Title: Lipid species in a dense microsomal fraction from RAW 264.7 mouse macrophages

RAW 264.7 mouse macrophage-like cells were treated with vehicle for 24 h, homogenized and separated into subcellular fractions by centrifugation, including density gradients of iodixanol. The dense microsomes are the membrane fraction from this procedure that is enriched in endoplasmic reticulum.

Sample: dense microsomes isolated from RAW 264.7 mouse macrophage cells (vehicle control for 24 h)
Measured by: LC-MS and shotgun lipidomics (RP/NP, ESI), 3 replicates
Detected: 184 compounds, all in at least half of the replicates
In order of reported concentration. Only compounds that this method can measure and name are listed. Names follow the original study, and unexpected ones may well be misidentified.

Cholesterol; PC 36:2; PE 36:2; PC 36:1; PC 32:1; PC 34:1; PE P-38:4 or PE O-38:5; PC 38:0; PC 38:6; PG 36:2; PS 36:1; PE 36:1; PE 38:4; PE P-36:1 or PE O-36:2; PC 40:7; PE P-36:4 or PE O-36:5; PE 34:1; PE P-38:2 or PE O-38:3; PC 34:2; PE P-36:2 or PE O-36:3; PE P-36:3 or PE O-36:4; PC 40:6; PE 38:3; PE 38:5; PE 34:2; PC 38:2; PS 36:0; PE O-32:0; SM 18:1;O2/16:0.
PC 36:3; PE 36:3; PC 32:0; PC P-36:1 or PC O-36:2; PE 38:0; PG 38:3; PG 38:2; PE 36:4; PC 42:2; PC 42:1; PC 38:1; PG 36:3; PE 36:0; PC 38:5; PC 38:4; PE O-38:2; PC O-36:5 or PC P-36:4; PC 34:0; PG 36:1; PE 40:6; PE 38:2; PS 34:1; PC 40:1; PG 38:4; PC 32:2; PE 40:5; PS 36:2; SM 18:1;O2/24:1; PE 38:1.
PG 34:1; PC O-38:5; PE O-36:1; PS 38:4; PS 40:6; PC 36:4; PG 40:7; SM 18:1;O2/24:0; PE 38:6; PE 40:4; PA 36:1; PC 40:4; PS 40:5; PG 34:2; SM 18:0;O2/16:0; PC P-36:2 or PC O-36:3; PS 38:3; PG 40:6; PA 40:6; PA 36:2; PA 34:1; PG 38:5; PA 32:0; 6alpha-Hydroxycholestanol; PC 40:2; PG 40:5; PE 32:0; PE O-38:1; PG 40:4.
PC 36:0: found in 2 of 3; PG 38:1; SM 18:1;O2/22:0; PE 34:0; PA 34:0; PC 28:0; PS 40:4; PC 34:3; PA 30:1; PS 38:2; PA 38:5; PS 38:5; PG 40:3; PS 42:3; PG 34:0; PS 38:1; PS 42:4; PS 40:3; PA 38:4; PA 38:3; PI 38:3; PI 38:4; PC P-36:3 or PC O-36:4; PS 34:2; PS 36:4; PS 40:0; PG 36:4: found in 2 of 3; PA 36:0; PI 36:2.
PA 32:1; SM 18:0;O2/24:1; PA 32:4: found in 2 of 3; SM 18:1;O2/18:0; PG 32:1; PI 36:1; PS 42:1: found in 2 of 3; Cer 18:1;O2/16:0; PG 40:2: found in 2 of 3; 7-Ketocholesterol; PS 40:2: found in 2 of 3; 7-Dehydrocholesterol: found in 2 of 3; PG 32:0; HexCer 18:1;O2/16:0; PA 34:2; PS 34:0; PG 34:3; PI 36:3: found in 2 of 3; PI 38:2; PI 38:5; PI 36:5; HexCer 18:1;O2/24:0; SM 18:1;O2/20:0; Cer 18:1;O2/24:1; SM 18:0;O2/24:0; PI 36:4; SM 18:0;O2/20:0; HexCer 18:1;O2/22:0; PS 42:2: found in 2 of 3.
Cer 18:1;O2/18:0; HexCer 18:1;O2/24:1; Cer 18:1;O2/24:0; SM 18:0;O2/18:0; PI 40:3; PI 40:6; SM 18:1;O2/26:0; Cer 18:1;O2/26:0; Cer 18:1;O2/20:0; PI 40:4; 24,25-Epoxycholesterol; CL 68:3; SM 18:1;O2/26:1: found in 2 of 3; 7alpha-Hydroxycholesterol: found in 2 of 3; PI 40:5: found in 2 of 3; Cholestenone; Cer 18:1;O2/22:0; CL 70:3; PI 36:0; Dolichol-18; 4beta-Hydroxycholesterol; Dolichol-19; Cer 18:1;O2/26:1: found in 2 of 3; HexCer 18:1;O2/20:0; Cer 18:0;O2/16:0; HexCer 18:1;O2/18:0; Cer 18:0;O2/24:1; Cer 18:0;O2/18:0; Cer 18:0;O2/24:0.
Cer 18:0;O2/26:0: found in 2 of 3; Cer 18:0;O2/26:1: found in 2 of 3; HexCer 18:0;O2/16:0; Dolichol-20; Cer 18:0;O2/22:0: found in 2 of 3; HexCer 18:1;O2/26:0; HexCer 18:1;O2/26:1: found in 2 of 3; HexCer 18:0;O2/24:0; HexCer 18:0;O2/18:0: found in 2 of 3; HexCer 18:0;O2/24:1: found in 2 of 3.

PC and PE with 36:2 and 36:1 chains dominate after cholesterol, along with several ether-linked (plasmalogen) PE species. Cardiolipins rank near the bottom, which suggests little mitochondrial material in this fraction.